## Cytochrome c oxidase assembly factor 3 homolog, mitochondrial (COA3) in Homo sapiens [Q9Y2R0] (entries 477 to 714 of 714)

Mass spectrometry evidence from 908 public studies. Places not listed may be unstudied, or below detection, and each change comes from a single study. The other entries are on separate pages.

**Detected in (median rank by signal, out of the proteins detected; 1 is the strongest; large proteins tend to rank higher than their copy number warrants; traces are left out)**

- ovarian carcinoma: rank 2900 of 4400 (1 study)
- OCI-AML2 cells: rank 3200 of 5200 (2 studies, 2700 to 3600)
- brain organoids (Homo sapiens with Oropouche virus): rank 3200 of 5200 (1 study)
- LS174T cells: rank 3400 of 6000 (1 study)
- DAOY cells: rank 3700 of 7000 (1 study)
- mesenchymal stem cells: rank 3700 of 7200 (2 studies, 3200 to 4200)
- white matter: rank 3600 of 6900 (1 study)
- PSN1 cells: rank 4100 of 8900 (1 study)
- KG-1 cells: rank 3400 of 6000 (1 study)
- fibroblasts (Homo sapiens with human cytomegalovirus): rank 3600 of 6600 (1 study)
- embryoid bodies: rank 3700 of 7200 (1 study)
- MCF7 and T47D cells: rank 3800 of 7400 (1 study)
- LM3 cells: rank 3200 of 5300 (1 study)
- LGG275 astrocytoma cells: rank 3200 of 5300 (1 study)
- CD34+ bone marrow cells: rank 2800 of 4100 (1 study)
- MEL202 R625G-DEG cells: rank 3900 of 7900 (1 study)
- pancreatic stroma: rank 3200 of 5300 (1 study)
- dermal lymphatic endothelial cells: rank 3000 of 4600 (1 study)
- hESC-derived organoids: rank 3800 of 7200 (1 study)
- brain microvascular endothelial cells: rank 3600 of 6500 (2 studies, 3500 to 3700)
- TEX cells: rank 3700 of 6800 (1 study)
- carotid atherosclerotic plaque: rank 3000 of 4400 (1 study)
- SIG-M5 cells: rank 3400 of 5800 (1 study)
- CD4+CCR6+ T cells: rank 3200 of 5000 (1 study)
- OCI-AML5 cells: rank 3500 of 5900 (1 study)
- A2780 cells: rank 3900 of 7300 (3 studies, 2800 to 4200)
- iPSC-derived neural cells: rank 4200 of 8300 (1 study)
- NB4 cells: rank 3600 of 6000 (1 study)
- foreskin fibroblasts: rank 3900 of 7200 (1 study)
- colon cancer cells: rank 3600 of 6100 (1 study)
- pancreatic tumor: rank 4300 of 8200 (2 studies, 3600 to 4900)
- PL-21 cells: rank 3600 of 5700 (1 study)
- OPM-2 cells: rank 4300 of 8100 (1 study)
- 1321N1 cells: rank 5000 of 11000 (1 study)
- iPSC-derived retinal pigment epithelium: rank 4200 of 7600 (1 study)
- EOL-1 cells: rank 3700 of 5900 (1 study)
- UT-7 cells: rank 3700 of 5900 (1 study)
- HCCLM3 cells: rank 3700 of 5800 (1 study)
- LP-1 cells: rank 4400 of 8100 (1 study)
- pleura: rank 3600 of 5500 (1 study)
- KM12L4a cells: rank 3700 of 5600 (1 study)
- placenta barrier model: rank 4200 of 7200 (1 study)
- OCI-AML3 cells: rank 3800 of 6000 (1 study)
- HEL92.1.7 cells: rank 3800 of 5800 (1 study)
- metastatic pancreatic ductal adenocarcinoma tumor: rank 4100 of 7000 (1 study)
- pelvis: rank 3700 of 5400 (1 study)
- SD-1 cells: rank 3800 of 5700 (1 study)
- COR-L24 cells: rank 4600 of 8500 (1 study)
- SET-2 cells: rank 3900 of 5900 (1 study)
- MAST109 cells: rank 4700 of 8700 (1 study)
- mammary xenograft tumor (Homo sapiens with Mus musculus): rank 4500 of 8100 (1 study)
- medulloblastoma: rank 4400 of 7700 (2 studies, 4200 to 4600)
- DKFZ-BT40 cells: rank 3800 of 5600 (1 study)
- ML-2 cells: rank 3900 of 5800 (1 study)
- SKM-1 cells: rank 3900 of 6000 (1 study)
- medulloblastoma tumor: rank 4700 of 8300 (1 study)
- KG-1a cells: rank 4100 of 6000 (1 study)
- fibroblasts (Homo sapiens with Murine respirovirus): rank 4600 of 7300 (1 study)
- OCI-Ly1 cells: rank 4800 of 7900 (1 study)
- GSC456 glioblastoma stem cells: rank 4600 of 7000 (1 study)
- iPSC-derived astrocytes (Homo sapiens with JC polyomavirus): rank 4800 of 7600 (1 study)
- cultured breast cell line: rank 4600 of 6900 (1 study)
- skin tumor: rank 4400 of 6500 (1 study)
- NCI-H660 cells: rank 5400 of 9500 (1 study)
- NALM-6 cells: rank 5200 of 8100 (1 study)
- KCNR cells: rank 5400 of 8700 (1 study)
- Flp-In 293 cells: rank 5100 of 7700 (1 study)
- CD34+ hematopoietic stem/progenitor cells: rank 4900 of 7000 (1 study)
- LM2 cells: rank 5100 of 7400 (1 study)
- Mast97 cells: rank 5600 of 8700 (1 study)
- JJN-3 cells: rank 5800 of 8400 (1 study)
- NCI-H929 cells: rank 5900 of 8500 (1 study)
- lentoid bodies: rank 6000 of 8700 (1 study)

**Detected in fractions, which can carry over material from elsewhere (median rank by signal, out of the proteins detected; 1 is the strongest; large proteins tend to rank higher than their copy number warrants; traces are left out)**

- induced pluripotent stem cells, mitochondria-enriched membranes: rank 190 of 3300 (1 study)
- MDA-MB-231 cells, membranes: rank 260 of 4300 (1 study)
- K562 cells, mitochondria: rank 250 of 3100 (1 study)
- HEK293T cells, mitochondria: rank 270 of 2800 (3 studies, 240 to 400)
- SHEP21N cells, membranes: rank 310 of 3200 (1 study)
- HAP1 cells, mitochondria: rank 290 of 2700 (1 study)
- U2OS cells, mitochondria-enriched membranes: rank 350 of 3900 (1 study)
- P493-6 cells, membranes: rank 310 of 2700 (1 study)
- NCI-H358 tumoroids, extracellular matrix extract: rank 320 of 2500 (1 study)
- SK-N-AS cells, plasma membrane: rank 490 of 4400 (1 study)
- HCT116 cells, mitochondria: rank 390 of 2700 (1 study)
- Kelly cells, plasma membrane: rank 460 of 3400 (1 study)
- HEK293 cells, mitochondria: rank 460 of 3100 (6 studies, 200 to 830)
- K562 cells, mitochondria insoluble fraction: rank 430 of 2700 (1 study)
- neuroblastoma xenograft, plasma membrane: rank 540 of 4300 (1 study)
- SK-N-BE(2)-C cells, plasma membrane: rank 660 of 4900 (1 study)
- umbilical vein endothelial cells, mitochondria: rank 580 of 2900 (1 study)
- NLF cells, plasma membrane: rank 710 of 4300 (1 study)
- fibroblasts, mitochondria-enriched membranes: rank 650 of 3100 (1 study)
- SH-SY5Y cells, plasma membrane: rank 820 of 4600 (1 study)
- kidney tubulointerstitium, cellular fraction: rank 540 of 2000 (1 study)
- MCF7 cells, membrane and organelle fraction: rank 540 of 1800 (1 study)
- IMR-5 cells, plasma membrane: rank 860 of 4500 (1 study)
- K562 cells, mitochondria soluble fraction: rank 630 of 2200 (1 study)
- NCCIT cells, membranes: rank 860 of 3400 (1 study)
- rhabdomyosarcoma cells, membranes: rank 890 of 3300 (1 study)
- glioblastoma cells, mitochondria-associated membranes: rank 1300 of 7500 (1 study)
- NB-EBC1 cells, plasma membrane: rank 1200 of 5000 (1 study)
- retina, RIPA buffer extract: rank 1100 of 4600 (1 study)
- U2OS cells, mitochondrial membranes: rank 1000 of 3600 (1 study)
- engineered vascular tissue, soluble extract: rank 1500 of 8100 (1 study)
- K562 cells, lysosomes: rank 1100 of 3700 (1 study)
- hippocampus, RIPA buffer extract: rank 1200 of 4200 (1 study)
- HEK293 cells, soluble fraction: rank 1200 of 4200 (1 study)
- metastatic melanoma tissue, extracellular vesicles: rank 1500 of 6000 (1 study)
- IMR-90 cells, soluble fraction: rank 1900 of 7100 (1 study)
- cerebral cortex, microvessels: rank 1800 of 6100 (1 study)
- A549 cells, late endosomes (Homo sapiens with Influenza A virus): rank 2000 of 7200 (1 study)
- A549 cells, early endosomes (Homo sapiens with Influenza A virus): rank 2100 of 7400 (1 study)

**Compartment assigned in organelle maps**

- mitochondrion: U2OS cells, NCI-H1568 cells, NCI-H1975 cells, NCI-H2009 cells, NCI-H727 cells, Flp-In 293 cells, MRC-5 cells, fibroblasts, HEK293 cells, THP-1 cells, iNeurons, iPSC-CMs, A549 cells

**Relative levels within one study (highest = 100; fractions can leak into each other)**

- biliary tract cancer cell lines 100, liver cancer cell lines 68, prostate cancer cell lines 59, thyroid cancer cells 59, down to haematopoietic and lymphoid cancer cell lines 30
- LCC2 cells 100, SK-BR-3 cells 84, HCC1954 cells 82, HCC1569 cells 81, down to HCC1187 cells 57
- T47D cells 100, SUM149PT cells 65, HCC1419 cells 64, HCC38 cells 57, down to HCC1143 cells 47
- hepatocytes 100, Kupffer cells 29, hepatic stellate cells 17, liver sinusoidal endothelial cells 17
- HL-60 cells 100, THP-1 cells 91, Kasumi-1 cells 87, PLB-985 cells 81, down to MM6 cells 34
- SK-MEL-1 cells 100, SK-MEL-3 cells 91, G-361 cells 71, SH-4 cells 56, down to A375 cells 25
- MOLT-13 cells 100, MOLT-14 cells 96, MN-60 cells 93, COG-LL-402h cells 89, down to MOLT-3 cells 28
- TT cells 100, KYSE-270 cells 61, SU.86.86 cells 38, COR-L24 cells 18
- HEK293T cells 100, CAL-33 cells 86, SK-N-AS cells 41, Jurkat cells 16
- HuH-1 cells 100, PLC/PRF/5 cells 73, HepG2 cells 64, HLE cells 61, down to SNU-387 cells 24
- SK-MEL-2 cells 100, NCI-H1975 cells 88, BLM cells 82, MCF7 cells 80, down to Jurkat cells 33
- AsPC-1 cells 100, SW1990 cells 86, PANC-1 cells 58, HPAC cells 56, down to Panc 10.05 cells 19
- HuH-1 cells 100, PLC/PRF/5 cells 73, HepG2 cells 64, HLE cells 61, down to PH5CM-LTb1 cells 12
- JHOC-5 cells 100, OVSAHO cells 47, CaOV3 cells 46, IGROV1 cells 43, down to ES-2 cells 19
- fractions of MDA-MB-231 cells: motile vesicles 100, blebbisomes 81, large extracellular vesicles 28, small extracellular vesicles 1

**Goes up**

- 22Rv1 prostate cancer cells vs benign RWPE-1 cells, both in MEM — human 22Rv1 prostate cancer cells vs human RWPE-1 benign prostate epithelial cells — 2.2-fold (n=3)
- ITM2B knockdown vs control — migrasomes purified from human 786-O renal carcinoma cells — 1.7-fold (n=3)
- thalidomide-degrader-resistant vs parental — human A1847 ovarian cancer cells — 1.7-fold (n=4)
- osteogenic induction for 14 days vs growth medium (day 0), mock control cells — human ASC/TERT1 adipose-derived mesenchymal stem cells carrying an empty vector — 1.7-fold (n=3)
- SARS-CoV-2 infection vs mock — primary human brain astrocytes cultured from healthy cortical tissue — 1.5-fold (n=3)
- HIV-1 and SARS-CoV-2 co-infection vs mock — primary human brain astrocytes cultured from healthy cortical tissue — 1.7-fold (n=3)
- adipogenic differentiation (14 days) vs undifferentiated — human bone marrow-derived mesenchymal stromal cells expanded in culture — 3.4-fold (n=5)
- STM METTL3 inhibitor vs DMSO — cultured human cells — 1.5-fold (n=4)
- rosiglitazone vs solvent control — adipocytes differentiated in culture from stromal vascular fraction cells of human subcutaneous adipose tissue — 6.7-fold (n=7)
- gefitinib-resistant HCC827/GR vs parental HCC827 — human HCC827 lung adenocarcinoma cells — 1.8-fold (n=3)
- MFN2-FLAG re-expression vs MFN2 knockout — human HEK293 cells — 1.5-fold (n=5)
- CerS6-Flag transfection vs empty vector — human HEK293T cells — 2-fold (n=4)
- chronic heat stress 39 °C for 1 day vs 37 °C, wild type — human HEK293T cells — 1.7-fold (n=3)
- chronic heat stress 39 °C for 4 days vs 37 °C, wild type — human HEK293T cells — 1.6-fold (n=3)
- HCMV infection (72 h) vs mock, in ZAP knockout cells — human HFF-1 foreskin fibroblasts — 1.7-fold (n=4)
- RSL3 vs vehicle (DMSO) — human HT-1080 fibrosarcoma cells — 1.4-fold (n=3)
- replicative senescent vs proliferative — NP-40-insoluble fraction of human IMR90 lung fibroblasts — 2.1-fold (n=4)
- Inflachromene (5 days) vs untreated — proliferative early-passage human IMR90 lung fibroblasts — 2.1-fold (n=3)
- Ngn2-induced neurons (18 days) vs hiPSCs — human hiPSC-derived Ngn2-induced neurons vs human hiPSCs — 1.9-fold (n=2)
- passage 0 vs day 17 of differentiation — human induced pluripotent stem cells differentiated into keratinocytes in culture — 2.2-fold (n=5)
- day 7 of differentiation vs day 0 iPSCs — human Ff-I01 iPSCs differentiated into hepatocyte-like cells in 2D culture — 1.5-fold (n=3)
- day 9 of differentiation vs day 0 iPSCs — human Ff-I01 iPSCs differentiated into hepatocyte-like cells in 2D culture — 1.5-fold (n=3)
- day 11 of differentiation vs day 0 iPSCs — human Ff-I01 iPSCs differentiated into hepatocyte-like cells in 2D culture — 1.8-fold (n=3)
- day 13 of differentiation vs day 0 iPSCs — human Ff-I01 iPSCs differentiated into hepatocyte-like cells in 2D culture — 2.3-fold (n=3); this study has 2 more such comparisons
- basal-out suspension culture vs Matrigel culture, both in differentiation medium for 6 days — human jejunal enteroids derived from adult stem cells — 2.1-fold (n=4)
- apical-out suspension culture vs Matrigel culture, both in differentiation medium for 6 days — human jejunal enteroids derived from adult stem cells — 2.6-fold (n=4)
- differentiation day 2 (48 h) vs proliferating myoblasts (day -1) — immortalized human KM155C25 skeletal muscle satellite cells — 1.3-fold (n=3)
- differentiation day 3 (72 h) vs proliferating myoblasts (day -1) — immortalized human KM155C25 skeletal muscle satellite cells — 1.4-fold (n=3)
- differentiation day 4 (96 h) vs proliferating myoblasts (day -1) — immortalized human KM155C25 skeletal muscle satellite cells — 1.4-fold (n=3)
- hepatocellular carcinoma tumor vs adjacent non-tumorous liver — immune cell-depleted cell pellets (tumor, hepatocyte and stromal cells) from liver tissue of patients with hepatocellular carcinoma — 1.9-fold (n=29)
- LNCaP prostate cancer cells vs benign RWPE-1 cells, both in MEM — human LNCaP prostate cancer cells vs human RWPE-1 benign prostate epithelial cells — 1.5-fold (n=3)
- long-term estrogen-deprived (LTED) vs parental, both serum-starved and unstimulated — human MCF7 breast cancer cells — 1.7-fold (n=3)
- long-term estrogen-deprived (LTED) cells in their own estrogen-free medium vs parental cells in normal medium — human MCF7 breast cancer cells — 1.7-fold (n=3)
- tamoxifen-resistant (TAMR) cells with 4-hydroxytamoxifen vs parental cells in normal medium — human MCF7 breast cancer cells — 1.5-fold (n=3)
- long-term estrogen deprivation vs parental regular medium — human MCF7 breast cancer cells — 1.6-fold (n=3)
- palbociclib (7 days) vs DMSO, in serum-containing medium — human MDA-MB-231 breast cancer cells — 1.3-fold (n=2)
- palbociclib (7 days) vs DMSO, serum-free medium for the last 24 h — human MDA-MB-231 breast cancer cells — 1.4-fold (n=3)
- formalin-fixed paraffin-embedded vs fresh frozen preservation — WHO grade I meningioma tumour tissue from patients — 3.3-fold (n=8)
- IGF1 supplementation vs none, day 8 of differentiation — primary human myotubes differentiated in culture from skeletal muscle myoblasts in serum-free medium — 1.6-fold (n=4)
- IGF1 supplementation vs none, day 9 of differentiation — primary human myotubes differentiated in culture from skeletal muscle myoblasts in serum-free medium — 1.8-fold (n=4)
- IGF1 supplementation vs none, day 10 of differentiation — primary human myotubes differentiated in culture from skeletal muscle myoblasts in serum-free medium — 2-fold (n=4)
- day 10 vs day 1 of differentiation, with IGF1 — primary human myotubes differentiated in culture from skeletal muscle myoblasts in serum-free medium — 1.9-fold (n=4)
- RMC-7977 (168 h) vs DMSO — human PANC-1 pancreatic cancer cells — 1.8-fold (n=3)
- day 59 duct-like organoids vs day 13 pancreatic progenitors — pancreatic cells differentiated in vitro from human embryonic stem cell line HUES8 — 2-fold (n=3)
- 5 uM brequinar (24 h) vs DMSO — human PaTu-8988T pancreatic cancer cells — 1.3-fold (n=3)
- rosiglitazone vs DMSO (8 days) — in vitro differentiated human SGBS adipocytes — 2.1-fold (n=3)
- 10 µM TBBPS vs DMSO (8 days) — in vitro differentiated human SGBS adipocytes — 2-fold (n=4)
- 10 µM TCBPS vs DMSO (8 days) — in vitro differentiated human SGBS adipocytes — 1.7-fold (n=4)
- differentiated vs undifferentiated, wild type — human SH-SY5Y neuroblastoma cells — 1.7-fold (n=3)
- FT671 vs DMSO, undifferentiated — human SH-SY5Y neuroblastoma cells — 1.6-fold (n=3)
- differentiation for 10 days vs undifferentiated, wild type — human SH-SY5Y neuroblastoma cells — 2.1-fold (n=3)
- long-term endurance training vs untrained, in men — vastus lateralis skeletal muscle of adult men — 1.5-fold (n=9)
- day 60 vs day 40 — intact dorsal forebrain-enriched telencephalic organoids grown from human H9 embryonic stem cells — 1.3-fold (n=3)
- Semliki Forest virus infection vs mock — human THP-1 cells — 2.1-fold (n=4)
- PMA-differentiated M0 macrophages vs undifferentiated THP-1 monocytes — PMA-differentiated human THP-1 macrophages vs human THP-1 cells — 2.4-fold (n=3)
- TBXT-inhibiting DARPin D4 vs control DARPin E3_5, both with non-targeting sgRNA — human UM-Chor1 chordoma cells expressing Cas9 — 2.1-fold (n=3)

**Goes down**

- CR-1-31-B (10 nM, 36 h) vs DMSO — BRAF-inhibitor-resistant human A375R melanoma cells selected with PLX4032 — 2.1-fold (n=4)
- SARS-CoV-2 infection (24 h) vs uninfected — human A549-ACE2 cells — 1.4-fold (n=2)
- nsp15 K290A EndoU mutant vs wild-type SARS-CoV-2 (72 h) — human stem cell-derived lung alveolar type II epithelial cells — 2-fold (n=3)
- prototypic OROV BeAn infection vs mock — brain organoids derived from human induced pluripotent stem cells — 2.7-fold (n=3)
- novel reassortant OROV infection vs mock — brain organoids derived from human induced pluripotent stem cells — 2.6-fold (n=3)
- SARS-CoV-2 infection (24 h) vs mock — human Calu-3 cells — 1.4-fold (n=3)
- IMT1 (96 h) vs untreated — cultured human cancer cells — 1.4-fold (n=5)
- STOML2 knockout vs wild type — mitochondria isolated from cultured human cells — 1.7-fold (n=3)
- embryoid body differentiation vs undifferentiated stem cells — embryoid bodies differentiated from human H9 embryonic stem cells vs human H9 embryonic stem cells — 1.3-fold (n=3)
- embryoid body differentiation vs undifferentiated stem cells — embryoid bodies differentiated from human HS980 embryonic stem cells vs human HS980 embryonic stem cells — 1.3-fold (n=3)
- active eosinophilic esophagitis vs controls without active disease — esophageal biopsies from people — 1.9-fold (n=15)
- neoplastic parenchyma vs histologically healthy acinar parenchyma — microdissected parenchymal regions of pancreas from pancreatic ductal adenocarcinoma patients — 1.5-fold (n=9)
- ATP5MG-tFT expression vs no fusion protein — human HEK293 Flp-In T-REx cells — 1.6-fold (n=4)
- BI03058451 (1 µM, 24 h) vs DMSO — human HEK293 cells — 1.7-fold (n=3)
- cycloheximide (100 µg/ml, 24 h) vs DMSO — human HEK293 cells — 1.9-fold (n=3)
- CC-885 (1 µM, 24 h) vs DMSO — human HEK293 cells — 1.8-fold (n=3)
- MFN2 knockout vs wild type — human HEK293 cells — 1.5-fold (n=5)
- ATP5F1B knockout vs wild type — human HEK293 cells — 1.6-fold (n=3)
- ATP5PD knockout vs wild type — human HEK293T cells — 1.6-fold (n=3)
- HNF4A DNA-binding domain deletion vs wild type, at day 9 — hepatic progenitor cells (day 9 of differentiation) derived from human embryonic stem cells — 1.8-fold (n=4)
- elesclomol with CuCl2 vs vehicle (DMSO) — human HT-1080 fibrosarcoma cells — 1.5-fold (n=3)
- 25 µM mitragynine (24 h) vs DMSO vehicle — human HT-29 colorectal adenocarcinoma cells — 1.5-fold (n=5)
- day 3 of neuronal differentiation vs undifferentiated iPSCs — human KOLF2.1J iPSCs differentiated into neurons in culture — 1.8-fold (n=5)
- day 5 vs day 3 of doxycycline-induced NGN3 differentiation — human NGN3-inducible iPSC-derived neurons (NGN3m line) differentiated in culture — quantified only in Day 3 (n=3)
- CTL019 CAR-T cells (3 days) vs no CAR-T cells, non-targeting control — human JeKo-1 mantle cell lymphoma cells with CRISPR activation — 1.6-fold (n=3)
- MYLIP knockdown vs non-targeting control — lysosomes isolated by Lyso-IP from human K562 CRISPRi cells (total lysosomal extract) — 1.4-fold (n=3)
- ATP6V1E1 knockdown vs non-targeting control — lysosomes isolated by Lyso-IP from human K562 CRISPRi cells (total lysosomal extract) — 1.3-fold (n=3)
- LIN28A overexpression vs empty vector — human K562 cells stably transduced with a lentiviral vector — 2-fold (n=3)
- PC3 prostate cancer cells vs benign RWPE-1 cells, both in MEM — human PC3 prostate cancer cells vs human RWPE-1 benign prostate epithelial cells — 1.8-fold (n=3)
- day 18 vs day 0 of neuronal induction, 3D culture — human ReNcell neural stem cells differentiated into neurons — 1.5-fold (n=2)
- palbociclib alone (enlarged) vs palbociclib plus Torin1 for 6 days — human RPE1 cells arrested in G1 with palbociclib — 1.4-fold (n=3)
- reconditioning with whole blood vs decellularized — tissue-engineered human veins — 2-fold (n=15)

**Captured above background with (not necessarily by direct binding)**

- biotin-labelled surface pull-down vs no-biotin control — surface-biotinylated proteins from immortalized human astrocyte cell line — quantified only in Astro biotin (n=3)
- TMEM126A-Flag pull-down vs wild-type control, digitonin — anti-FLAG pull-downs from human cultured cells — 12-fold (n=3)
- NDUFA9 pull-down vs mitochondrial-targeted control, empty vector, DMSO — streptavidin pull-downs of mitochondrial fractions from human cultured cells expressing TurboID (BF) fusions — 5.3-fold (n=3)
- ATP5A pull-down vs mitochondrial-targeted control, empty vector, DMSO — streptavidin pull-downs of mitochondrial fractions from human cultured cells expressing TurboID (BF) fusions — 3.5-fold (n=3)
- GFP-METTL9 pull-down vs GFP alone — GFP-Trap pull-downs from human HEK-293 T-REx Flp-In cells — quantified only in GFP-METTL9 (n=3)
- FLAG-SFXN4 pull-down vs control pull-down — anti-FLAG pull-downs from human HEK293 cells — quantified only in FLAG-SFXN4 (n=3)
- COX4-FLAG pull-down vs untagged control — anti-FLAG pull-downs from human HEK293 cells — 130-fold (n=3)
- FAM134B BiCAP pull-down vs control vector pull-down — anti-GFP BiCAP pull-downs from human HEK293T cells co-expressing V1 and V2 constructs — 2.2-fold (n=3)
- Af1521 beads vs empty beads, with macrodomain 1 mutant PARP14 expressed — Af1521 macrodomain pull-downs from human HEK293T cells expressing YFP-PARP14 vs empty control-bead pull-downs from human HEK293T cells expressing YFP-PARP14 — 2.6-fold (n=5, technical repeats)
- AFG3L2-His pull-down vs cells without His-tagged bait — anti-His pull-downs from human HEK293T Flp-In T-REx cells after DSP cross-linking and digitonin lysis — 11-fold (n=4)
- AFG3L2 E408Q-His pull-down vs cells without His-tagged bait — anti-His pull-downs from human HEK293T Flp-In T-REx cells after DSP cross-linking and digitonin lysis — 7.9-fold (n=4)

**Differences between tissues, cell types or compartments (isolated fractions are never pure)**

- primary adipocytes vs stromal vascular fraction — Homo sapiens — 1.5-fold higher (n=7)
- membrane/organelle fraction vs cytosol, resting cells — Homo sapiens CD4+ T cells — 3.2-fold higher (n=3)
- cultured fibroblasts vs cultured keratinocytes — Homo sapiens — 1.9-fold lower (n=5)
- foreskin fibroblasts vs H9 embryonic stem cells — Homo sapiens — 1.4-fold lower (n=3)
- hepatic stellate cells vs hepatocytes — Homo sapiens — 5.7-fold lower (n=3)
- HepG2 cells vs PH5CH hepatocytes — Homo sapiens — 1.8-fold higher (n=3)
- liver sinusoidal endothelial cells vs hepatocytes — Homo sapiens — 5.7-fold lower (n=3)
- MoVes vs small EVs — extracellular vesicles from human MDA-MB-231 breast cancer cells — 250-fold higher (n=3)
- hSYN1::dTomato+ neurons vs SOX2::EGFP+ progenitors at day 60 — Homo sapiens — 1.6-fold higher (n=3)
- hSYN1::dTomato+ neurons vs SOX2::EGFP+ progenitors at day 90 — Homo sapiens — 1.5-fold higher (n=3)
- white matter vs cortex in control brain — laser-microdissected formalin-fixed post-mortem human brain tissue — 2.3-fold lower (n=3)